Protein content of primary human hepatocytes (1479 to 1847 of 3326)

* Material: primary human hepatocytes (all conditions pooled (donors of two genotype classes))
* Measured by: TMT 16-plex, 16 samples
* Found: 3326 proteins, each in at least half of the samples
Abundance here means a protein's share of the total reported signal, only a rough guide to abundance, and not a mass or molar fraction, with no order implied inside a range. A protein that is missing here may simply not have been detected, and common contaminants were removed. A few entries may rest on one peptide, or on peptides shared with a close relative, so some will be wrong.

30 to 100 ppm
* ABCB1 ATP-dependent translocase ABCB1
* ABCB7 Iron-sulfur clusters transporter ABCB7, mitochondrial
* ABHD11 sn-1-specific diacylglycerol lipase ABHD11
* ABLIM3 Actin-binding LIM protein 3
* ACACA Acetyl-CoA carboxylase 1
* ACADL Long-chain specific acyl-CoA dehydrogenase, mitochondrial
* ACOT9 Acyl-coenzyme A thioesterase 9, mitochondrial
* ACOX3 Peroxisomal acyl-coenzyme A oxidase 3
* ACSL3 Fatty acid CoA ligase Acsl3
* ADAR Double-stranded RNA-specific adenosine deaminase
* ADIRF Adipogenesis regulatory factor
* ADRM1 Proteasomal ubiquitin receptor ADRM1
* ADSL Adenylosuccinate lyase
* ADSS1 Adenylosuccinate synthetase isozyme 1
* AGK Acylglycerol kinase, mitochondrial
* AGPAT2 1-acyl-sn-glycerol-3-phosphate acyltransferase beta
* AHCYL1 S-adenosylhomocysteine hydrolase-like protein 1
* AHSA1 Activator of 90 kDa heat shock protein ATPase homolog 1
* AIG1 Androgen-induced gene 1 protein
* AMPD2 AMP deaminase 2
* ANKFY1 Rabankyrin-5
* ARFGAP3 ADP-ribosylation factor GTPase-activating protein 3
* ARHGDIB Rho GDP-dissociation inhibitor 2
* ARL6IP5 PRA1 family protein 3
* ARMCX3 Armadillo repeat-containing X-linked protein 3
* ARPC5 Actin-related protein 2/3 complex subunit 5
* ARPC5L Actin-related protein 2/3 complex subunit 5-like protein
* AS3MT Arsenite methyltransferase
* ASAH1 Acid ceramidase
* ASMTL Probable bifunctional dTTP/UTP pyrophosphatase/methyltransferase protein
* ATG3 Ubiquitin-like-conjugating enzyme ATG3
* ATP6V1B2 V-type proton ATPase subunit B, brain isoform
* ATP6V1C1 V-type proton ATPase subunit C 1
* ATP6V1E1 V-type proton ATPase subunit E 1
* ATXN2L Ataxin-2-like protein
* AUH Methylglutaconyl-CoA hydratase, mitochondrial
* AUP1 Lipid droplet-regulating VLDL assembly factor AUP1
* AZGP1 Zinc-alpha-2-glycoprotein
* BANF1 Barrier-to-autointegration factor
* BCO2 Carotenoid-cleaving dioxygenase, mitochondrial
* BCS1L Mitochondrial chaperone BCS1
* BFSP2 Phakinin
* BUB3 Mitotic checkpoint protein BUB3
* C1R Complement C1r subcomponent
* C2orf72 Uncharacterized protein C2orf72
* CAMK2D Calcium/calmodulin-dependent protein kinase type II subunit delta
* CAPN2 Calpain-2 catalytic subunit
* CAPZA2 F-actin-capping protein subunit alpha-2
* CARS1 Cysteine--tRNA ligase, cytoplasmic
* CD14 Monocyte differentiation antigen CD14
* CD302 CD302 antigen
* CD47 Leukocyte surface antigen CD47
* CD81 CD81 antigen
* CDA Cytidine deaminase
* CDK5RAP3 CDK5 regulatory subunit-associated protein 3
* CENPV Centromere protein V
* CGNL1 Cingulin-like protein 1
* CHCHD2 Coiled-coil-helix-coiled-coil-helix domain-containing protein 2
* CHMP4B Charged multivesicular body protein 4b
* CHMP5 Charged multivesicular body protein 5
* CISD3 CDGSH iron-sulfur domain-containing protein 3, mitochondrial
* CKM Creatine kinase M-type
* CLCC1 Chloride channel CLIC-like protein 1
* CLPTM1L Lipid scramblase CLPTM1L
* COA6 Cytochrome c oxidase assembly factor 6 homolog
* COASY Bifunctional coenzyme A synthase
* COPE Coatomer subunit epsilon
* COPS4 COP9 signalosome complex subunit 4
* COPS5 COP9 signalosome complex subunit 5
* COQ5 2-methoxy-6-polyprenyl-1,4-benzoquinol methylase, mitochondrial
* COX17 Cytochrome c oxidase copper chaperone
* COX7C Cytochrome c oxidase subunit 7C, mitochondrial
* CPNE1 Copine-1
* CPSF7 Cleavage and polyadenylation specificity factor subunit 7
* CRIP2 Cysteine-rich protein 2
* CUL3 Cullin-3
* CYBC1 Cytochrome b-245 chaperone 1
* CYP3A5 Cytochrome P450 3A5
* DCUN1D1 DCN1-like protein 1
* DDAH2 Putative hydrolase DDAH2
* DDI2 Protein DDI1 homolog 2
* DDRGK1 DDRGK domain-containing protein 1
* DERA Deoxyribose-phosphate aldolase
* DHRS2 Dehydrogenase/reductase SDR family member 2, mitochondrial
* DNAJA3 DnaJ homolog subfamily A member 3, mitochondrial
* DNM1L Dynamin-1-like protein
* DPM1 Dolichol-phosphate mannosyltransferase subunit 1
* DPP9 Dipeptidyl peptidase 9
* DPYSL2 Dihydropyrimidinase-related protein 2
* DSTN Destrin
* DUSP23 Dual specificity protein phosphatase 23
* ECPAS Proteasome adapter and scaffold protein ECM29
* EEF1A2 Elongation factor 1-alpha 2
* EEFSEC Selenocysteine-specific elongation factor
* EGFR Epidermal growth factor receptor
* EI24 Etoposide-induced protein 2.4 homolog
* EIF2A Eukaryotic translation initiation factor 2A
* EIF4A3 Eukaryotic initiation factor 4A-III
* EIF5B Eukaryotic translation initiation factor 5B
* ELANE Neutrophil elastase
* ELMOD2 ELMO domain-containing protein 2
* ELOC Elongin-C
* EMC1 ER membrane protein complex subunit 1
* EMD Emerin
* ENPP1 Ectonucleotide pyrophosphatase/phosphodiesterase family member 1
* F9 Coagulation factor IX
* FAF2 FAS-associated factor 2
* FAHD1 Oxaloacetate tautomerase FAHD1, mitochondrial
* FARP1 FERM, ARHGEF and pleckstrin domain-containing protein 1
* FLII Protein flightless-1 homolog
* FNDC3A Fibronectin type-III domain-containing protein 3A
* FUCA1 Tissue alpha-L-fucosidase
* FUOM Fucose mutarotase
* FUS RNA-binding protein FUS
* FXR1 RNA-binding protein FXR1
* G3BP2 Ras GTPase-activating protein-binding protein 2
* GALK2 N-acetylgalactosamine kinase
* GBP1 Guanylate-binding protein 1
* GET3 ATPase GET3
* GGT1 Glutathione hydrolase 1 proenzyme
* GLS2 Glutaminase liver isoform, mitochondrial
* GLYATL1 Glycine N-acyltransferase-like protein 1
* GMDS GDP-mannose 4,6 dehydratase
* GMFB Glia maturation factor beta
* GMPPB Mannose-1-phosphate guanylyltransferase catalytic subunit beta
* GNAI3 Guanine nucleotide-binding protein G(i) subunit alpha-3
* GPX2 Glutathione peroxidase 2
* GSDMD Gasdermin-D
* GSTT2 Glutathione S-transferase theta-2
* GTF2I General transcription factor II-I
* H1-10 Histone H1.10
* H3-7 Histone H3-7
* HDAC6 Protein deacetylase HDAC6
* HEXA Beta-hexosaminidase subunit alpha
* HGFAC Hepatocyte growth factor activator serine protease
* HIF1AN Hypoxia-inducible factor 1-alpha inhibitor
* HMBS Porphobilinogen deaminase
* HMOX1 Heme oxygenase 1
* HMOX2 Heme oxygenase 2
* HNRNPA3 Heterogeneous nuclear ribonucleoprotein A3
* HSD3B7 3 beta-hydroxysteroid dehydrogenase type 7
* HTRA2 Serine protease HTRA2, mitochondrial
* HUWE1 E3 ubiquitin-protein ligase HUWE1
* IBA57 Iron-sulfur cluster assembly factor IBA57, mitochondrial
* IDH3G Isocitrate dehydrogenase [NAD] subunit gamma, mitochondrial
* IGF2R Cation-independent mannose-6-phosphate receptor
* IGHA1 Immunoglobulin heavy constant alpha 1
* IST1 IST1 homolog
* KIF5B Kinesin-1 heavy chain
* KRAS GTPase KRas
* LANCL1 Glutathione S-transferase LANCL1
* LARS1 Leucine--tRNA ligase, cytoplasmic
* LBR Delta(14)-sterol reductase LBR
* LDHB L-lactate dehydrogenase B chain
* LIN7A Protein lin-7 homolog A
* LPA Apolipoprotein(a)
* LPGAT1 Acyl-CoA:lysophosphatidylglycerol acyltransferase 1
* LSM3 U6 snRNA-associated Sm-like protein LSm3
* LUC7L2 Putative RNA-binding protein Luc7-like 2
* MACF1 Microtubule-actin cross-linking factor 1, isoforms 1/2/3/4/5
* MAIP1 m-AAA protease-interacting protein 1, mitochondrial
* MAN1A1 Mannosyl-oligosaccharide 1,2-alpha-mannosidase IA
* MAN2A1 Alpha-mannosidase 2
* MBNL1 Muscleblind-like protein 1
* ME1 NADP-dependent malic enzyme
* MPC2 Mitochondrial pyruvate carrier 2
* MRPL1 Large ribosomal subunit protein uL1m
* MSMO1 Methylsterol monooxygenase 1
* MTPN Myotrophin
* MYLK Myosin light chain kinase, smooth muscle
* NARS1 Asparagine--tRNA ligase, cytoplasmic
* NASP Nuclear autoantigenic sperm protein
* NDUFA12 NADH dehydrogenase [ubiquinone] 1 alpha subcomplex subunit 12
* NDUFA13 NADH dehydrogenase [ubiquinone] 1 alpha subcomplex subunit 13
* NDUFAF2 NADH dehydrogenase [ubiquinone] 1 alpha subcomplex assembly factor 2
* NDUFB7 NADH dehydrogenase [ubiquinone] 1 beta subcomplex subunit 7
* NDUFS5 NADH dehydrogenase [ubiquinone] iron-sulfur protein 5
* NDUFS8 NADH dehydrogenase [ubiquinone] iron-sulfur protein 8, mitochondrial
* NFIC Nuclear factor 1 C-type
* NHLRC2 NHL repeat-containing protein 2
* NPLOC4 Nuclear protein localization protein 4 homolog
* NRDC Nardilysin
* NT5DC1 5'-nucleotidase domain-containing protein 1
* NUDT21 Cleavage and polyadenylation specificity factor subunit 5
* NUDT6 Nucleoside diphosphate-linked moiety X motif 6
* NUDT9 ADP-ribose pyrophosphatase, mitochondrial
* OAT Ornithine aminotransferase, mitochondrial
* ODR4 Protein odr-4 homolog
* OPA3 Optic atrophy 3 protein
* ORMDL2 ORM1-like protein 2
* PACSIN2 Protein kinase C and casein kinase substrate in neurons protein 2
* PACSIN3 Protein kinase C and casein kinase substrate in neurons protein 3
* PCBD2 Pterin-4-alpha-carbinolamine dehydratase 2
* PDHX Pyruvate dehydrogenase protein X component, mitochondrial
* PDXDC1 Pyridoxal-dependent decarboxylase domain-containing protein 1
* PDZK1 Na(+)/H(+) exchange regulatory cofactor NHE-RF3
* PEF1 Peflin
* PEX11A Peroxisomal membrane protein 11A
* PEX11B Peroxisomal membrane protein 11B
* PEX14 Peroxisomal membrane protein PEX14
* PFKFB1 6-phosphofructo-2-kinase/fructose-2,6-bisphosphatase 1
* PHF5A PHD finger-like domain-containing protein 5A
* PHKA2 Phosphorylase b kinase regulatory subunit alpha, liver isoform
* PHKG2 Phosphorylase b kinase gamma catalytic chain, liver/testis isoform
* PHYKPL 5-phosphohydroxy-L-lysine phospho-lyase
* PICALM Phosphatidylinositol-binding clathrin assembly protein
* PLAA Phospholipase A-2-activating protein
* PLIN3 Perilipin-3
* PNPT1 Polyribonucleotide nucleotidyltransferase 1, mitochondrial
* PPIL1 Peptidyl-prolyl cis-trans isomerase-like 1
* PPM1A Protein phosphatase 1A
* PPP4R2 Serine/threonine-protein phosphatase 4 regulatory subunit 2
* PPP6R2 Serine/threonine-protein phosphatase 6 regulatory subunit 2
* PPT1 Palmitoyl-protein thioesterase 1
* PREB Guanine nucleotide-exchange factor SEC12
* PREP Prolyl endopeptidase
* PRMT1 Protein arginine N-methyltransferase 1
* PRPSAP2 Phosphoribosyl pyrophosphate synthase-associated protein 2
* PRRC1 Protein PRRC1
* PSMD9 26S proteasome non-ATPase regulatory subunit 9
* PTGES2 Prostaglandin E synthase 2
* PTGR3 Prostaglandin reductase 3
* PTRHD1 Putative peptidyl-tRNA hydrolase PTRHD1
* QNG1 Queuosine 5'-phosphate N-glycosylase/hydrolase
* RAB27A Ras-related protein Rab-27A
* RAB32 Ras-related protein Rab-32
* RABGGTA Geranylgeranyl transferase type-2 subunit alpha
* RABL3 Rab-like protein 3
* RANGAP1 Ran GTPase-activating protein 1
* RBM14 RNA-binding protein 14
* RDH10 Retinol dehydrogenase 10
* RDH14 Retinol dehydrogenase 14
* RO60 RNA-binding protein RO60
* RPL27A Large ribosomal subunit protein uL15
* RPS24 Small ribosomal subunit protein eS24
* RRAS2 Ras-related protein R-Ras2
* S100A10 Protein S100-A10
* S100P Protein S100-P
* SAP18 Histone deacetylase complex subunit SAP18
* SARNP SAP domain-containing ribonucleoprotein
* SARS2 Serine--tRNA ligase, mitochondrial
* SCARB1 Scavenger receptor class B member 1
* SDF2L1 Stromal cell-derived factor 2-like protein 1
* SEC16B Protein transport protein Sec16B
* SEC23IP SEC23-interacting protein
* SEC24B Protein transport protein Sec24B
* SELENOF Selenoprotein F
* SELENOO Protein adenylyltransferase SelO, mitochondrial
* SEPTIN9 Septin-9
* SERPINB6 Serpin B6
* SF3A3 Splicing factor 3A subunit 3
* SF3B1 Splicing factor 3B subunit 1
* SF3B2 Splicing factor 3B subunit 2
* SFXN5 Sideroflexin-5
* SH3BGRL Adapter SH3BGRL
* SH3BGRL2 SH3 domain-binding glutamic acid-rich-like protein 2
* SH3BGRL3 SH3 domain-binding glutamic acid-rich-like protein 3
* SHPK Sedoheptulokinase
* SHTN1 Shootin-1
* SIGMAR1 Sigma non-opioid intracellular receptor 1
* SLC16A1 Monocarboxylate transporter 1
* SLC30A1 Proton-coupled zinc antiporter SLC30A1
* SLC30A7 Zinc transporter 7
* SLC33A1 Acetyl-coenzyme A transporter 1
* SLC38A3 Sodium-coupled neutral amino acid transporter 3
* SLC67A1 Solute carrier family 67 member A1
* SLCO1B3 Solute carrier organic anion transporter family member 1B3
* SNRNP200 U5 small nuclear ribonucleoprotein 200 kDa helicase
* SNRPB2 U2 small nuclear ribonucleoprotein B''
* SNRPC U1 small nuclear ribonucleoprotein C
* SNX2 Sorting nexin-2
* SNX5 Sorting nexin-5
* SORBS1 Sorbin and SH3 domain-containing protein 1
* SPATS2L SPATS2-like protein
* SRSF9 Serine/arginine-rich splicing factor 9
* SSB Lupus La protein
* SSR2 Translocon-associated protein subunit beta
* STX12 Syntaxin-12
* SUMF2 Inactive C-alpha-formylglycine-generating enzyme 2
* SUN2 SUN domain-containing protein 2
* SURF4 Surfeit locus protein 4
* TARDBP TAR DNA-binding protein 43
* TARS2 Threonine--tRNA ligase, mitochondrial
* TBL2 Transducin beta-like protein 2
* TFRC Transferrin receptor protein 1
* THOP1 Thimet oligopeptidase
* TMED1 Transmembrane emp24 domain-containing protein 1
* TMEM126A Transmembrane protein 126A
* TMEM97 Sigma intracellular receptor 2
* TMF1 TATA element modulatory factor
* TMPO Lamina-associated polypeptide 2, isoforms beta/gamma
* TMX1 Thioredoxin-related transmembrane protein 1
* TNPO1 Transportin-1
* TNS2 Tensin-2
* TOMM5 Mitochondrial import receptor subunit TOM5 homolog
* TPD52L1 Tumor protein D53
* TTLL12 Tubulin--tyrosine ligase-like protein 12
* TTPA Alpha-tocopherol transfer protein
* TXLNA Alpha-taxilin
* TXNDC12 Thioredoxin domain-containing protein 12
* TXNRD1 Thioredoxin reductase 1, cytoplasmic
* U2AF2 Splicing factor U2AF 65 kDa subunit
* UBA2 SUMO-activating enzyme subunit 2
* UBE2K Ubiquitin-conjugating enzyme E2 K
* UBQLN1 Ubiquilin-1
* UBR4 E3 ubiquitin-protein ligase UBR4
* UGT1A9 UDP-glucuronosyltransferase 1A9
* UGT2A3 UDP-glucuronosyltransferase 2A3
* UQCR10 Cytochrome b-c1 complex subunit 9
* USP14 Ubiquitin carboxyl-terminal hydrolase 14
* USP47 Ubiquitin carboxyl-terminal hydrolase 47
* VAMP2 Vesicle-associated membrane protein 2
* VAMP4 Vesicle-associated membrane protein 4
* VNN1 Pantetheinase
* VPS25 Vacuolar protein-sorting-associated protein 25
* VTA1 Vacuolar protein sorting-associated protein VTA1 homolog
* VTN Vitronectin
* WARS1 Tryptophan--tRNA ligase, cytoplasmic
* WBP2 WW domain-binding protein 2
* WFDC3 WAP four-disulfide core domain protein 3
* XPNPEP3 Xaa-Pro aminopeptidase 3
* ZFPL1 Zinc finger protein-like 1
* ZNF665 Zinc finger protein 665

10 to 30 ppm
* ACBD5 Acyl-CoA-binding domain-containing protein 5
* ACSM1 Acyl-coenzyme A synthetase ACSM1, mitochondrial
* ACTR1A Alpha-centractin
* ALPL Alkaline phosphatase, tissue-nonspecific isozyme
* ANP32E Acidic leucine-rich nuclear phosphoprotein 32 family member E
* ARFGAP2 ADP-ribosylation factor GTPase-activating protein 2
* ARMC10 Armadillo repeat-containing protein 10
* ATOX1 Copper transport protein ATOX1
* CLMN Calmin
* CNPY3 Protein canopy homolog 3
* COL1A1 Collagen alpha-1(I) chain
* COQ7 NADPH-dependent 3-demethoxyubiquinone 3-hydroxylase, mitochondrial
* COTL1 Coactosin-like protein
* DDX6 Probable ATP-dependent RNA helicase DDX6
* DNASE2 Deoxyribonuclease-2-alpha
* EIF2B5 Translation initiation factor eIF2B subunit epsilon
* EIF3K Eukaryotic translation initiation factor 3 subunit K
* F12 Coagulation factor XII
* FAM136A Protein FAM136A
* GOLIM4 Golgi integral membrane protein 4
* GORASP2 Golgi reassembly-stacking protein 2
* GSTP1 Glutathione S-transferase P
* H2AZ1 Histone H2A.Z
* LAD1 Ladinin-1
* LSM8 U6 snRNA-associated Sm-like protein LSm8
* MYBBP1A Myb-binding protein 1A
* MYL11 Myosin regulatory light chain 11
* NDUFB8 NADH dehydrogenase [ubiquinone] 1 beta subcomplex subunit 8, mitochondrial
* PCNA Proliferating cell nuclear antigen
* PMM2 Phosphomannomutase 2
* PPP2CB Serine/threonine-protein phosphatase 2A catalytic subunit beta isoform
* PRPSAP1 Phosphoribosyl pyrophosphate synthase-associated protein 1
* PTER N-acetyltaurine hydrolase
* PTGFRN Prostaglandin F2 receptor negative regulator
* RER1 Protein RER1
* RPA2 Replication protein A 32 kDa subunit
* RPL36A Large ribosomal subunit protein eL42
* SCD Stearoyl-CoA desaturase
* SF1 Splicing factor 1
* SNRPD1 Small nuclear ribonucleoprotein Sm D1
* SNX6 Sorting nexin-6
* SUGT1 Protein SGT1 homolog
* TFR2 Transferrin receptor protein 2
* TGOLN2 Trans-Golgi network integral membrane protein 2
* TMEM135 Transmembrane protein 135
* USP9X Ubiquitin carboxyl-terminal hydrolase 9X